**Nop2 (SAM_MT_RSMB_NOP domain-containing protein) in Cavia porcellus**

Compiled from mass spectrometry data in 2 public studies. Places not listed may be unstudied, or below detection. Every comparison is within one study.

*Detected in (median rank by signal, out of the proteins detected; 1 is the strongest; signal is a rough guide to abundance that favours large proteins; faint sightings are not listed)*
sclera  #2700 of 6100 (1 study)
choroid  #4500 of 6700 (1 study)

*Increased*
aortic constriction plus isoproterenol heart failure vs sham control [left ventricle free wall of guinea pig hearts]: 1.8-fold (n=4)